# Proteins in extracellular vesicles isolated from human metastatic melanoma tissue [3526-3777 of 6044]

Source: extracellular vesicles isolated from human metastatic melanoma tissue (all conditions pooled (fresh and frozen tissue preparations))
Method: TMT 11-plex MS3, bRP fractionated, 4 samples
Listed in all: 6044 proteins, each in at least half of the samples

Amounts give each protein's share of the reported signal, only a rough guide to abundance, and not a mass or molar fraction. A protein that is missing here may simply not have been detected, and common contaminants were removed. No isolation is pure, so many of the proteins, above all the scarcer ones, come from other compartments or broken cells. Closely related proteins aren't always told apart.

| gene name | description | abundance (ppm) |
| --- | --- | --- |
| STXBP6 | Syntaxin-binding protein 6 | 55 |
| SEPSECS | O-phosphoseryl-tRNA(Sec) selenium transferase | 55 |
| QTRT1 | Queuine tRNA-ribosyltransferase catalytic subunit 1 | 55 |
| NUDT9 | ADP-ribose pyrophosphatase, mitochondrial | 55 |
| MAP2K2 | Dual specificity mitogen-activated protein kinase kinase 2 | 55 |
| UFD1 | Ubiquitin recognition factor in ER-associated degradation protein 1 | 55 |
| MTPN | Myotrophin | 55 |
| PITPNB | Phosphatidylinositol transfer protein beta isoform | 55 |
| COQ8A | Atypical kinase COQ8A, mitochondrial | 55 |
| PICALM | Phosphatidylinositol-binding clathrin assembly protein | 55 |
| EDC4 | Enhancer of mRNA-decapping protein 4 | 55 |
| TRPM4 | Transient receptor potential cation channel subfamily M member 4 | 55 |
| TRAF2 | TNF receptor-associated factor 2 | 55 |
| CDK1 | Cyclin-dependent kinase 1 | 55 |
| TBCB | Tubulin-folding cofactor B | 55 |
| BLTP1 | Bridge-like lipid transfer protein family member 1 | 55 |
| NAT14 | Probable N-acetyltransferase 14 | 55 |
| SMPD4 | Sphingomyelin phosphodiesterase 4 | 55 |
| RCC1 | Regulator of chromosome condensation | 55 |
| PPP6R2 | Serine/threonine-protein phosphatase 6 regulatory subunit 2 | 55 |
| RAB20 | Ras-related protein Rab-20 | 54 |
| TNKS1BP1 | 182 kDa tankyrase-1-binding protein | 54 |
| METAP2 | Methionine aminopeptidase 2 | 54 |
| ITGA7 | Integrin alpha-7 | 54 |
| TMEM39B | Transmembrane protein 39B | 54 |
| MARCHF6 | E3 ubiquitin-protein ligase MARCHF6 | 54 |
| RAB4A | Ras-related protein Rab-4A | 54 |
| CAMK1 | Calcium/calmodulin-dependent protein kinase type 1 | 54 |
| BCAT2 | Branched-chain-amino-acid aminotransferase, mitochondrial | 54 |
| PLD2 | Phospholipase D2 | 54 |
| POGLUT3 | Protein O-glucosyltransferase 3 | 54 |
| TTC3 | E3 ubiquitin-protein ligase TTC3 | 54 |
| ANAPC4 | Anaphase-promoting complex subunit 4 | 54 |
| MOB1B | MOB kinase activator 1B | 54 |
| TBP | TATA-box-binding protein | 54 |
| CSRP1 | Cysteine and glycine-rich protein 1 | 54 |
| POLR2H | DNA-directed RNA polymerases I, II, and III subunit RPABC3 | 54 |
| SKP1 | S-phase kinase-associated protein 1 | 54 |
| MTA2 | Metastasis-associated protein MTA2 | 54 |
| CMTR2 | Cap-specific mRNA (nucleoside-2'-O-)-methyltransferase 2 | 54 |
| SLC2A10 | Solute carrier family 2, facilitated glucose transporter member 10 | 54 |
| IGF2BP2 | Insulin-like growth factor 2 mRNA-binding protein 2 | 54 |
| TRAF6 | TNF receptor-associated factor 6 | 54 |
| MRPL2 | Large ribosomal subunit protein uL2m | 54 |
| MIEF1 | Mitochondrial ribosome and complex I assembly factor AltMIEF1 | 54 |
| TMEM120B | Transmembrane protein 120B | 54 |
| P3H4 | Endoplasmic reticulum protein SC65 | 54 |
| CCNL1 | Cyclin-L1 | 54 |
| VASP | Vasodilator-stimulated phosphoprotein | 54 |
| HPRT1 | Hypoxanthine-guanine phosphoribosyltransferase | 53 |
| TBC1D17 | TBC1 domain family member 17 | 53 |
| TP53I3 | Quinone oxidoreductase PIG3 | 53 |
| MRPL38 | Large ribosomal subunit protein mL38 | 53 |
| AGFG1 | Arf-GAP domain and FG repeat-containing protein 1 | 53 |
| BACE2 | Beta-secretase 2 | 53 |
| MRPL35 | Large ribosomal subunit protein bL35m | 53 |
| STARD3 | StAR-related lipid transfer protein 3 | 53 |
| USP36 | Ubiquitin carboxyl-terminal hydrolase 36 | 53 |
| NUBP1 | Cytosolic Fe-S cluster assembly factor NUBP1 | 53 |
| PLPP3 | Phospholipid phosphatase 3 | 53 |
| SNCA | Alpha-synuclein | 53 |
| TMLHE | Trimethyllysine dioxygenase, mitochondrial | 53 |
| RTN4IP1 | NAD(P)H oxidoreductase RTN4IP1, mitochondrial | 53 |
| THG1L | Probable tRNA(His) guanylyltransferase | 53 |
| PSMD10 | 26S proteasome non-ATPase regulatory subunit 10 | 53 |
| ABHD5 | 1-acylglycerol-3-phosphate O-acyltransferase ABHD5 | 53 |
| NXF1 | Nuclear RNA export factor 1 | 53 |
| EIPR1 | EARP and GARP complex-interacting protein 1 | 53 |
| USP14 | Ubiquitin carboxyl-terminal hydrolase 14 | 53 |
| PARP10 | Protein mono-ADP-ribosyltransferase PARP10 | 53 |
| ITIH3 | Inter-alpha-trypsin inhibitor heavy chain H3 | 53 |
| PPME1 | Protein phosphatase methylesterase 1 | 53 |
| ZNF800 | Zinc finger protein 800 | 53 |
| MRPL17 | Large ribosomal subunit protein bL17m | 53 |
| OSGEP | tRNA N6-adenosine threonylcarbamoyltransferase | 53 |
| UST | Uronyl 2-sulfotransferase | 53 |
| SLC20A2 | Sodium-dependent phosphate transporter 2 | 53 |
| PGP | Glycerol-3-phosphate phosphatase | 53 |
| IQGAP3 | Ras GTPase-activating-like protein IQGAP3 | 52 |
| PAFAH1B2 | Platelet-activating factor acetylhydrolase IB subunit alpha2 | 52 |
| MEPCE | 7SK snRNA methylphosphate capping enzyme | 52 |
| AKAP13 | A-kinase anchor protein 13 | 52 |
| GET3 | ATPase GET3 | 52 |
| CD2AP | CD2-associated protein | 52 |
| CERS4 | Ceramide synthase 4 | 52 |
| GATB | Glutamyl-tRNA(Gln) amidotransferase subunit B, mitochondrial | 52 |
| NECAP2 | Adaptin ear-binding coat-associated protein 2 | 52 |
| NSUN5 | 28S rRNA (cytosine-C(5))-methyltransferase | 52 |
| MYL6B | Myosin light chain 6B | 52 |
| GGA2 | ADP-ribosylation factor-binding protein GGA2 | 52 |
| JAGN1 | Protein jagunal homolog 1 | 52 |
| CTPS2 | CTP synthase 2 | 52 |
| LSM14A | Protein LSM14 homolog A | 52 |
| TRIP13 | Pachytene checkpoint protein 2 homolog | 52 |
| GALNT4 | Polypeptide N-acetylgalactosaminyltransferase 4 | 52 |
| NUDT19 | Acyl-coenzyme A diphosphatase NUDT19 | 52 |
| CETN2 | Centrin-2 | 52 |
| TSPO | Translocator protein | 52 |
| BPNT1 | 3'(2'),5'-bisphosphate nucleotidase 1 | 52 |
| MTARC1 | Mitochondrial amidoxime-reducing component 1 | 52 |
| AMDHD2 | N-acetylglucosamine-6-phosphate deacetylase | 52 |
| CD101 | Immunoglobulin superfamily member 2 | 52 |
| HDGFL3 | Hepatoma-derived growth factor-related protein 3 | 52 |
| VPS4A | Vacuolar protein sorting-associated protein 4A | 52 |
| UTP23 | rRNA-processing protein UTP23 homolog | 52 |
| C1R | Complement C1r subcomponent | 52 |
| ITGA9 | Integrin alpha-9 | 52 |
| PRKCE | Protein kinase C epsilon type | 52 |
| SLC25A26 | Mitochondrial S-adenosylmethionine carrier protein | 52 |
| SPRED1 | Sprouty-related, EVH1 domain-containing protein 1 | 52 |
| EFNB1 | Ephrin-B1 | 51 |
| SAR1A | Small COPII coat GTPase SAR1A | 51 |
| PSPC1 | Paraspeckle component 1 | 51 |
| GPD1L | Glycerol-3-phosphate dehydrogenase 1-like protein | 51 |
| LY75 | Lymphocyte antigen 75 | 51 |
| CD40 | Tumor necrosis factor receptor superfamily member 5 | 51 |
| GNE | Bifunctional UDP-N-acetylglucosamine 2-epimerase/N-acetylmannosamine kinase | 51 |
| FADS3 | Fatty acid desaturase 3 | 51 |
| CPNE8 | Copine-8 | 51 |
| LYAR | Cell growth-regulating nucleolar protein | 51 |
| CPSF1 | Cleavage and polyadenylation specificity factor subunit 1 | 51 |
| FBXO38 | F-box only protein 38 | 51 |
| PTGR3 | Prostaglandin reductase 3 | 51 |
| CENPB | Major centromere autoantigen B | 51 |
| CCDC51 | Mitochondrial potassium channel | 51 |
| CMTR1 | Cap-specific mRNA (nucleoside-2'-O-)-methyltransferase 1 | 51 |
| TATDN1 | Deoxyribonuclease TATDN1 | 51 |
| HAX1 | HCLS1-associated protein X-1 | 51 |
| PLIN1 | Perilipin-1 | 51 |
| FOXRED2 | FAD-dependent oxidoreductase domain-containing protein 2 | 51 |
| PXDN | Peroxidasin homolog | 51 |
| ERC1 | ELKS/Rab6-interacting/CAST family member 1 | 51 |
| PTP4A1 | Protein tyrosine phosphatase type IVA 1 | 51 |
| PAFAH1B3 | Platelet-activating factor acetylhydrolase IB subunit alpha1 | 51 |
| NUP214 | Nuclear pore complex protein Nup214 | 51 |
| DNAJB4 | DnaJ homolog subfamily B member 4 | 51 |
| FMR1 | Fragile X messenger ribonucleoprotein 1 | 51 |
| LZTFL1 | Leucine zipper transcription factor-like protein 1 | 51 |
| QPCT | Glutaminyl-peptide cyclotransferase | 51 |
| DDX42 | ATP-dependent RNA helicase DDX42 | 50 |
| ALAD | Delta-aminolevulinic acid dehydratase | 50 |
| SH3BP1 | SH3 domain-binding protein 1 | 50 |
| TIMM22 | Mitochondrial import inner membrane translocase subunit Tim22 | 50 |
| COQ9 | Ubiquinone biosynthesis protein COQ9, mitochondrial | 50 |
| HDAC11 | Histone deacetylase 11 | 50 |
| TMEM104 | Transmembrane protein 104 | 50 |
| GOLGA2 | Golgin subfamily A member 2 | 50 |
| TRIM3 | Tripartite motif-containing protein 3 | 50 |
| RAB23 | Ras-related protein Rab-23 | 50 |
| MRS2 | Magnesium transporter MRS2 homolog, mitochondrial | 50 |
| DDX23 | Probable ATP-dependent RNA helicase DDX23 | 50 |
| BTN3A1 | Butyrophilin subfamily 3 member A1 | 50 |
| TIAL1 | Nucleolysin TIAR | 50 |
| SNRK | SNF-related serine/threonine-protein kinase | 50 |
| ZNF845 | Zinc finger protein 845 | 50 |
| FAHD1 | Oxaloacetate tautomerase FAHD1, mitochondrial | 50 |
| SENP3 | Sentrin-specific protease 3 | 50 |
| SNRPE | Small nuclear ribonucleoprotein E | 50 |
| DAB2 | Disabled homolog 2 | 50 |
| CDK9 | Cyclin-dependent kinase 9 | 50 |
| TRADD | Tumor necrosis factor receptor type 1-associated DEATH domain protein | 50 |
| TMEM38B | Trimeric intracellular cation channel type B | 50 |
| FBXL18 | F-box/LRR-repeat protein 18 | 50 |
| DIPK1A | Divergent protein kinase domain 1A | 50 |
| PHIP | PH-interacting protein | 50 |
| EXTL3 | Exostosin-like 3 | 50 |
| PLIN3 | Perilipin-3 | 50 |
| PLEKHG3 | Pleckstrin homology domain-containing family G member 3 | 50 |
| GAS7 | Growth arrest-specific protein 7 | 50 |
| PCOLCE | Procollagen C-endopeptidase enhancer 1 | 50 |
| GRID1 | Glutamate receptor ionotropic, delta-1 | 50 |
| STRIP1 | Striatin-interacting protein 1 | 50 |
| ANK2 | Ankyrin-2 | 50 |
| SLC37A4 | Glucose-6-phosphate exchanger SLC37A4 | 50 |
| BTBD10 | BTB/POZ domain-containing protein 10 | 50 |
| KIF3A | Kinesin-like protein KIF3A | 50 |
| SMARCAL1 | SWI/SNF-related matrix-associated actin-dependent regulator of chromatin subfamily A-like protein 1 | 50 |
| NFU1 | NFU1 iron-sulfur cluster scaffold homolog, mitochondrial | 49 |
| CHD3 | Chromodomain-helicase-DNA-binding protein 3 | 49 |
| NSUN4 | 5-cytosine rRNA methyltransferase NSUN4 | 49 |
| IBA57 | Iron-sulfur cluster assembly factor IBA57, mitochondrial | 49 |
| FZD1 | Frizzled-1 | 49 |
| UEVLD | Ubiquitin-conjugating enzyme E2 variant 3 | 49 |
| GNL1 | Guanine nucleotide-binding protein-like 1 | 49 |
| NBN | Nibrin | 49 |
| OAF | Out at first protein homolog | 49 |
| ATG5 | Autophagy protein 5 | 49 |
| COA6 | Cytochrome c oxidase assembly factor 6 homolog | 49 |
| TMEM231 | Transmembrane protein 231 | 49 |
| CABLES1 | CDK5 and ABL1 enzyme substrate 1 | 49 |
| DIPK1B | Divergent protein kinase domain 1B | 49 |
| MAD2L1BP | MAD2L1-binding protein | 49 |
| WDHD1 | WD repeat and HMG-box DNA-binding protein 1 | 49 |
| HMGN2 | Non-histone chromosomal protein HMG-17 | 49 |
| PLEKHA2 | Pleckstrin homology domain-containing family A member 2 | 49 |
| AGPAT2 | 1-acyl-sn-glycerol-3-phosphate acyltransferase beta | 49 |
| GCSH | Glycine cleavage system H protein, mitochondrial | 49 |
| MED8 | Mediator of RNA polymerase II transcription subunit 8 | 49 |
| HSPBP1 | Hsp70-binding protein 1 | 49 |
| RIT1 | GTP-binding protein Rit1 | 49 |
| CRABP2 | Cellular retinoic acid-binding protein 2 | 49 |
| TRMU | Mitochondrial tRNA-specific 2-thiouridylase 1 | 49 |
| DDX39A | ATP-dependent RNA helicase DDX39A | 49 |
| NOP9 | Nucleolar protein 9 | 49 |
| ACSF2 | Medium-chain acyl-CoA ligase ACSF2, mitochondrial | 49 |
| NBEAL1 | Neurobeachin-like protein 1 | 49 |
| PSMB9 | Proteasome subunit beta type-9 | 49 |
| HPS6 | BLOC-2 complex member HPS6 | 49 |
| SLC15A3 | Solute carrier family 15 member 3 | 49 |
| MKRN2 | E3 ubiquitin-protein ligase makorin-2 | 48 |
| MAPKAPK2 | MAP kinase-activated protein kinase 2 | 48 |
| ST6GALNAC2 | Alpha-N-acetylgalactosaminide alpha-2,6-sialyltransferase 2 | 48 |
| CERT1 | Ceramide transfer protein | 48 |
| COPS8 | COP9 signalosome complex subunit 8 | 48 |
| MRPL49 | Large ribosomal subunit protein mL49 | 48 |
| GCA | Grancalcin | 48 |
| RABGGTB | Geranylgeranyl transferase type-2 subunit beta | 48 |
| RNF17 | RING finger protein 17 | 48 |
| RRM1 | Ribonucleoside-diphosphate reductase large subunit | 48 |
| STK4 | Serine/threonine-protein kinase 4 | 48 |
| LST1 | Leukocyte-specific transcript 1 protein | 48 |
| COA7 | Cytochrome c oxidase assembly factor 7 | 48 |
| PCYT2 | Ethanolamine-phosphate cytidylyltransferase | 48 |
| RGS19 | Regulator of G-protein signaling 19 | 48 |
| HLA-F | HLA class I histocompatibility antigen, alpha chain F | 48 |
| NEMP1 | Nuclear envelope integral membrane protein 1 | 48 |
| RHOJ | Rho-related GTP-binding protein RhoJ | 48 |
| CYB5A | Cytochrome b5 | 48 |
| PSMB3 | Proteasome subunit beta type-3 | 48 |
| EIF3G | Eukaryotic translation initiation factor 3 subunit G | 48 |
| SART3 | Spliceosome associated factor 3, U4/U6 recycling protein | 48 |
| PREPL | Prolyl endopeptidase-like | 48 |
| ECI1 | Enoyl-CoA delta isomerase 1, mitochondrial | 48 |
| HLA-E | HLA class I histocompatibility antigen, alpha chain E | 48 |
| EIF4B | Eukaryotic translation initiation factor 4B | 48 |
| COLGALT2 | Procollagen galactosyltransferase 2 | 48 |
| PHF5A | PHD finger-like domain-containing protein 5A | 48 |
| BCKDHB | 2-oxoisovalerate dehydrogenase subunit beta, mitochondrial | 48 |
| SLC38A2 | Sodium-coupled neutral amino acid symporter 2 | 48 |
| CHD8 | Chromodomain-helicase-DNA-binding protein 8 | 48 |
| ANP32B | Acidic leucine-rich nuclear phosphoprotein 32 family member B | 48 |
| ZKSCAN3 | Zinc finger protein with KRAB and SCAN domains 3 | 48 |
| MBOAT1 | Membrane-bound glycerophospholipid O-acyltransferase 1 | 48 |
| TFIP11 | Tuftelin-interacting protein 11 | 48 |
| ARMC1 | Armadillo repeat-containing protein 1 | 48 |
| SLC2A3 | Solute carrier family 2, facilitated glucose transporter member 3 | 48 |
| MTG2 | Mitochondrial ribosome-associated GTPase 2 | 48 |
| F12 | Coagulation factor XII | 47 |
| SCD5 | Stearoyl-CoA desaturase 5 | 47 |
| SAMD4A | Protein Smaug homolog 1 | 47 |
| PELO | Protein pelota homolog | 47 |
| LMCD1 | LIM and cysteine-rich domains protein 1 | 47 |